Calpastatin (Cast) in Mus musculus (entries 1 to 244 of 489)

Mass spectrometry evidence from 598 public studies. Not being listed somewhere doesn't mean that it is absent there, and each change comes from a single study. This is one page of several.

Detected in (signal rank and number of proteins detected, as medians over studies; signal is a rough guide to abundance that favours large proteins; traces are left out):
- intestinal smooth muscle	no. 17 of 960 (1 study)
- skin fibroblasts	no. 83 of 5400 (1 study)
- cardiac endothelial cells	no. 68 of 2100 (1 study)
- Pfa1 cells	no. 180 of 4100 (1 study)
- intestinal villus	no. 97 of 1000 (1 study)
- blood myeloid cells	no. 260 of 6000 (1 study)
- naive CD4+ T cells	no. 210 of 3500 (4 studies, 140 to 550)
- mast cells	no. 320 of 6600 (1 study)
- liver sinusoidal endothelial cells	no. 330 of 6500 (1 study)
- induced regulatory T cells	no. 260 of 3800 (1 study)
- intestinal crypt (Paneth cell-enriched)	no. 130 of 1000 (1 study)
- Renca cells	no. 150 of 920 (1 study)
- colon epithelial cells	no. 340 of 4700 (5 studies, 220 to 1900)
- diaphragm	no. 420 of 6100 (1 study)
- tenocytes	no. 430 of 6200 (1 study)
- CGR8 cells	no. 430 of 6000 (1 study)
- bone marrow monocytes	no. 380 of 4100 (1 study)
- renal proximal tubule cells	no. 270 of 2000 (1 study)
- E0771 cells	no. 470 of 6000 (1 study)
- lung fibroblasts	no. 560 of 7100 (1 study)
- saliva	no. 360 of 2700 (1 study)
- C2C12 myoblasts	no. 280 of 1700 (1 study)
- gonadal adipose tissue	no. 570 of 6400 (1 study)
- colonic mucus	no. 290 of 1500 (1 study)
- MC3T3 cells	no. 160 of 480 (1 study)
- ML-1 cells	no. 630 of 7000 (1 study)
- C2C12 cells	no. 640 of 7200 (1 study)
- reticulocytes	no. 340 of 2000 (1 study)
- pancreatic cancer cells	no. 650 of 7100 (1 study)
- NIH-3T3 cells	no. 530 of 4600 (8 studies, middle half 450 to 740)
- osteoclasts	no. 470 of 3400 (1 study)
- pericytes	no. 570 of 5000 (1 study)
- kidney abscess (Mus musculus with Staphylococcus aureus)	no. 370 of 2100 (1 study)
- naive CD8+ T cells	no. 560 of 4700 (2 studies, 200 to 920)
- granulosa cells	no. 460 of 3200 (1 study)
- paw skin	no. 690 of 6900 (2 studies, 400 to 990)
- activated CD4+ T cells	no. 580 of 4600 (2 studies, 430 to 730)
- LLC cells	no. 630 of 5500 (1 study)
- glomeruli	no. 850 of 9700 (1 study)
- epididymal white adipose tissue	no. 610 of 4800 (5 studies, 340 to 1400)
- sublingual gland	no. 550 of 3900 (1 study)
- flexor digitorum brevis muscle	no. 360 of 1700 (1 study)
- large intestine	no. 790 of 7300 (1 study)
- MH22a cells	no. 730 of 6300 (1 study)
- bone marrow neutrophils	no. 590 of 4000 (3 studies, 480 to 610)
- spleen T cells	no. 550 of 3300 (1 study)
- cecum	no. 620 of 4200 (1 study)
- B16-F10 cells	no. 820 of 7400 (1 study)
- blood basophils	no. 600 of 3700 (1 study)
- colon epithelium (Mus musculus with Citrobacter rodentium)	no. 790 of 6300 (1 study)
- lymph node T cells	no. 830 of 7000 (1 study)
- CD4+ T cells	no. 780 of 6100 (9 studies, middle half 640 to 1100)
- synovial fluid	no. 440 of 2000 (1 study)
- KPK cells	no. 610 of 3700 (1 study)
- bEnd.3 cells	no. 740 of 5300 (2 studies, 700 to 790)
- Th17 cells	no. 700 of 4600 (2 studies, 480 to 910)
- γδT17 cells	no. 810 of 6100 (1 study)
- forebrain	no. 900 of 7600 (1 study)
- muscle	no. 630 of 3500 (2 studies, 560 to 710)
- CLU177 cells	no. 690 of 4100 (1 study)
- B cells	no. 840 of 6000 (3 studies, 830 to 1600)
- 1-cell embryo	no. 540 of 2500 (1 study)
- RIL-175 cells	no. 470 of 1900 (1 study)
- liver endothelial cells	no. 690 of 4100 (1 study)
- abscess interface (Mus musculus with Staphylococcus aureus)	no. 510 of 2200 (1 study)
- cardiomyocytes	no. 810 of 5500 (3 studies, 730 to 3800)
- muscle stem cells	no. 840 of 5900 (2 studies, 360 to 1300)
- ileum	no. 860 of 6100 (1 study)
- lung neutrophils	no. 700 of 4000 (2 studies, 670 to 720)
- natural killer cells	no. 740 of 4600 (2 studies, 300 to 1200)
- lung	no. 830 of 5400 (20 studies, middle half 480 to 1200)
- gonadal white adipocytes	no. 1000 of 7600 (1 study)
- aorta	no. 730 of 3600 (5 studies, 410 to 750)
- iKras PDAC cells	no. 900 of 5100 (1 study)
- glomerular endothelial cells	no. 800 of 4000 (1 study)
- fibroblasts	no. 1000 of 6400 (2 studies, 670 to 1400)
- cytotoxic T cells	no. 1000 of 6600 (5 studies, 860 to 1600)
- embryonic fibroblasts	no. 900 of 4800 (26 studies, middle half 570 to 1200)
- CD8+ T cells	no. 1100 of 6500 (15 studies, middle half 850 to 1400)
- proximal colon	no. 1000 of 5900 (1 study)
- peritoneal exudate cells	no. 900 of 4700 (1 study)
- small intestine	no. 1000 of 6000 (2 studies, 530 to 1500)
- embryo head	no. 1100 of 7400 (1 study)
- alveolar macrophages	no. 840 of 4000 (1 study)
- NCU10K cells	no. 800 of 3600 (1 study)
- primary hepatocytes	no. 950 of 4900 (2 studies, 700 to 1200)
- aortic arch	no. 600 of 1900 (2 studies, 330 to 880)
- intestine	no. 1200 of 7600 (3 studies, 420 to 1600)
- AML cells	no. 1000 of 5600 (1 study)
- mammary xenograft tumor (Homo sapiens with Mus musculus)	no. 1300 of 8100 (1 study)
- spleen	no. 1100 of 6300 (12 studies, middle half 880 to 1300)
- bone marrow-derived macrophages	no. 920 of 4300 (12 studies, middle half 380 to 1200)
- MutuDC cells	no. 1100 of 6400 (1 study)
- TtT/GF cells	no. 630 of 2000 (1 study)
- peritoneal macrophages	no. 1200 of 6800 (1 study)
- submandibular gland	no. 890 of 3900 (1 study)
- cornea	no. 450 of 1000 (2 studies, 360 to 550)
- right ventricle	no. 1000 of 4900 (3 studies, 740 to 1400)
- macrophages	no. 1100 of 5500 (2 studies, 970 to 1200)
- kidney medullary cells	no. 940 of 4200 (1 study)
- 2-cell embryo	no. 680 of 2200 (1 study)
- subcutaneous white adipose tissue	no. 1100 of 6100 (3 studies, 540 to 1300)
- podocytes	no. 1100 of 5500 (2 studies, 500 to 1700)
- visceral adipose tissue	no. 1200 of 6300 (2 studies, 690 to 1700)
- MPC3 cells	no. 750 of 2500 (1 study)
- nucleus pulposus	no. 970 of 4300 (1 study)
- hepatocytes	no. 1100 of 5300 (4 studies, 260 to 3200)
- spleen B cells	no. 1200 of 5900 (2 studies, 1000 to 1300)
- sciatic nerve	no. 1200 of 6400 (5 studies, 920 to 1700)
- thymus	no. 1400 of 7800 (3 studies, 960 to 1700)
- primary myoblasts	no. 1100 of 5000 (2 studies, 560 to 1600)
- brain endothelial cells	no. 1000 of 4300 (5 studies, 440 to 1200)
- T cells	no. 1100 of 5100 (4 studies, 750 to 1300)
- glomerulus	no. 1100 of 5100 (4 studies, 1000 to 3700)
- splenic CD4+ T cells	no. 640 of 1700 (1 study)
- lung adenocarcinoma cells	no. 1200 of 5500 (1 study)
- soleus muscle	no. 1000 of 4200 (7 studies, 290 to 1500)
- distal colon	no. 1200 of 6000 (1 study)
- gonadal white adipose tissue	no. 520 of 1000 (1 study)
- trachea	no. 580 of 1300 (1 study)
- heart	no. 950 of 3400 (33 studies, middle half 540 to 1100)
- calvarial osteoblasts	no. 1100 of 4800 (1 study)
- heart left ventricle	no. 830 of 2500 (6 studies, 690 to 1900)
- Th2 cells	no. 1400 of 7200 (2 studies, 1100 to 1700)
- KP-1 cells	no. 1000 of 3600 (1 study)
- cardiac outflow tract	no. 1300 of 6200 (1 study)
- Hoxb8-derived macrophages	no. 1100 of 4300 (1 study)
- femur	no. 1000 of 3700 (2 studies, 780 to 1300)
- LM3 cells	no. 1300 of 5800 (1 study)
- tear fluid	no. 620 of 1300 (2 studies, 460 to 780)
- kidney glomerulus	no. 1600 of 8800 (1 study)
- bone marrow	no. 1200 of 4400 (4 studies, 910 to 2500)
- activated splenocytes	no. 1200 of 5000 (1 study)
- preMegE bone marrow progenitors	no. 1200 of 4200 (1 study)
- 3T3-L1 adipocytes	no. 960 of 3000 (1 study)
- CT26 cells	no. 820 of 2100 (1 study)
- brown adipose tissue	no. 1200 of 4700 (8 studies, middle half 910 to 1600)
- left ventricle	no. 1200 of 4800 (5 studies, 680 to 1400)
- forepaw	no. 1100 of 3500 (1 study)
- germinal vesicle oocytes	no. 1100 of 3800 (2 studies)
- extensor digitorum longus muscle	no. 1100 of 3400 (2 studies, 520 to 1600)
- cultured microglia	no. 1500 of 7000 (1 study)
- Paneth cells (Mus musculus with Salmonella enterica)	no. 1200 of 4600 (1 study)
- muscle-tendon junction	no. 1100 of 3400 (1 study)
- right atrium	no. 1400 of 5500 (2 studies, 580 to 2200)
- kidney cortex	no. 790 of 1800 (1 study)
- stomach	no. 1700 of 7700 (3 studies, 980 to 2000)
- pancreas	no. 1300 of 4800 (4 studies, 300 to 1600)
- skeletal muscle	no. 1100 of 3300 (15 studies, middle half 840 to 1400)
- skin	no. 990 of 2600 (4 studies, 600 to 1200)
- pelvis	no. 1500 of 6100 (1 study)
- jejunum	no. 1300 of 4500 (4 studies, 720 to 3900)
- aortic root	no. 970 of 2400 (1 study)
- blood progenitor cells	no. 1800 of 8300 (1 study)
- left atrium	no. 1400 of 5300 (2 studies, 560 to 2300)
- mammary tumor cells	no. 1000 of 2800 (2 studies, 420 to 1700)
- Paneth cells	no. 1300 of 4600 (1 study)
- 4-cell embryo	no. 1200 of 3600 (2 studies, 610 to 1800)
- bone marrow inflammatory monocytes	no. 1600 of 6700 (1 study)
- immortalized bone marrow-derived macrophages	no. 1300 of 4400 (5 studies, 1200 to 2400)
- forearm bone	no. 1600 of 6400 (1 study)
- bone marrow-derived macrophages (Mus musculus with Mycobacterium avium)	no. 940 of 2100 (1 study)
- AML12 cells	no. 1300 of 4100 (3 studies, 860 to 2200)
- late 2-cell embryo	no. 1500 of 5200 (2 studies, 1300 to 1700)
- dorsal root ganglion	no. 1800 of 7900 (3 studies, 790 to 2700)
- peritoneal mast cells	no. 1400 of 4700 (1 study)
- lung tumor	no. 1500 of 5000 (2 studies, 1400 to 1500)
- immortalized macrophages	no. 910 of 1900 (1 study)
- B16 cells	no. 1500 of 5600 (1 study)
- kidney	no. 1600 of 6200 (14 studies, middle half 970 to 2700)
- activated B cells	no. 1800 of 7800 (2 studies, 1800 to 1900)
- pancreatic cancer organoids	no. 1500 of 5100 (1 study)
- subcutaneous adipose tissue	no. 1700 of 6200 (2 studies, 1100 to 2200)
- heart infarct border zone	no. 1100 of 2900 (1 study)
- tendon	no. 1200 of 3000 (2 studies, 900 to 1400)
- RAW264.7 cells	no. 1500 of 4900 (5 studies, 320 to 3100)
- preCFU-E bone marrow progenitors	no. 1400 of 4400 (1 study)
- spinal cord macrophages	no. 2000 of 8400 (1 study)
- T-cell blasts	no. 1400 of 4100 (1 study)
- BV-2 cells	no. 1400 of 4300 (4 studies, 820 to 2400)
- Pfa1 embryonic fibroblasts	no. 960 of 1900 (1 study)
- full-grown oocytes	no. 1200 of 3200 (2 studies, 420 to 2100)
- reprogrammed hepatocytes	no. 1400 of 3800 (1 study)
- intestinal organoids	no. 1500 of 4600 (3 studies, 830 to 3000)
- circle of Willis	no. 1400 of 4000 (1 study)
- C2C12 myotubes	no. 1400 of 3700 (4 studies, 940 to 3200)
- cortical thymic epithelial cells	no. 1200 of 2900 (1 study)
- MII oocytes	no. 1700 of 5200 (3 studies, 730 to 2000)
- colon	no. 1400 of 3700 (10 studies, middle half 1000 to 1800)
- Hoxb8-derived neutrophils	no. 1400 of 3900 (1 study)
- mIMCD-3 cells	no. 1600 of 5100 (2 studies, 1300 to 2000)
- bone marrow-derived dendritic cells	no. 1200 of 2900 (2 studies, 990 to 1500)
- blastocyst	no. 1600 of 4400 (3 studies, 1500 to 3600)
- thoracic aorta	no. 2100 of 7900 (1 study)
- thalamus	no. 2200 of 8800 (1 study)
- late 1-cell embryo	no. 1700 of 5200 (2 studies, 1500 to 1900)
- blood plasma	no. 1200 of 2400 (1 study)
- back skin	no. 1400 of 3600 (1 study)
- intestinal epithelial cells	no. 2000 of 7300 (1 study)
- liver	no. 1700 of 5100 (76 studies, middle half 1100 to 1900)
- small cell lung cancer cells	no. 1800 of 5700 (1 study)
- small intestine epithelium	no. 1600 of 4200 (2 studies, 990 to 2100)
- spinal cord	no. 1400 of 3500 (3 studies, 1300 to 1500)
- 8-cell embryo	no. 1500 of 3900 (2 studies, 770 to 2300)
- marginal zone B cells	no. 1700 of 4900 (1 study)
- splenic marginal zone B cells	no. 1800 of 4900 (1 study)
- colon (Mus musculus with Citrobacter rodentium)	no. 1700 of 4700 (1 study)
- muscle satellite cells	no. 1300 of 2700 (1 study)
- mesangial cells	no. 1500 of 3500 (1 study)
- hepatoma cells	no. 2400 of 8600 (1 study)
- round spermatids	no. 2000 of 6100 (2 studies, 1500 to 2600)
- quadriceps muscle	no. 1500 of 3100 (3 studies, 920 to 1700)
- lung tumor-derived cells	no. 1200 of 2000 (1 study)
- cecal submucosal edema	no. 1200 of 2100 (1 study)
- lens	no. 1500 of 3100 (2 studies, 1400 to 1500)
- colon enterocytes	no. 1000 of 1500 (1 study)
- Ba/F3 cells	no. 2000 of 5300 (2 studies, 1800 to 2100)
- rectus femoris muscle	no. 1400 of 2700 (1 study)
- adipose tissue	no. 2200 of 6500 (1 study)
- Neuro-2a cells	no. 2300 of 7200 (2 studies, 1500 to 3100)
- pulmonary artery smooth muscle cells	no. 1300 of 2200 (1 study)
- lens fiber cells	no. 1300 of 2400 (1 study)
- colon absorptive progenitor cells	no. 1100 of 1600 (1 study)
- lineage-negative bone marrow cells	no. 1800 of 4000 (1 study)
- EpH4 cells	no. 1200 of 1800 (1 study)
- testis	no. 2100 of 5500 (8 studies, middle half 1800 to 2900)
- IMG microglial cells	no. 2500 of 7700 (2 studies, 2100 to 2800)
- preosteoclasts	no. 2100 of 5600 (1 study)
- GT1-7 cells	no. 1700 of 3700 (1 study)
- Hepa 1-6 cells	no. 2200 of 6100 (2 studies, 2200 to 2300)
- ovary	no. 2400 of 6900 (2 studies, 1900 to 2900)
- neural progenitor cells	no. 1400 of 2400 (1 study)
- gastrocnemius muscle	no. 1800 of 3800 (4 studies, 820 to 1800)
- cerebrospinal fluid	no. 1500 of 2800 (1 study)
- cortical astrocytes	no. 2400 of 6500 (1 study)
- pancreatic islets	no. 2500 of 7200 (4 studies, 1400 to 2700)
- activated T cells	no. 1400 of 2300 (1 study)
- alveolar type 2 cells	no. 1800 of 3700 (1 study)
- leukemia stem cells	no. 2300 of 6100 (2 studies, 1100 to 3500)
- tibialis anterior muscle	no. 1500 of 2500 (2 studies, 1100 to 1900)
- midbrain	no. 2200 of 5100 (1 study)
- morula	no. 2000 of 4300 (2 studies, 1800 to 2200)
- bone marrow pro/pre-B cells	no. 2000 of 4200 (1 study)
- lymph node fibroblastic reticular cells	no. 1600 of 2800 (1 study)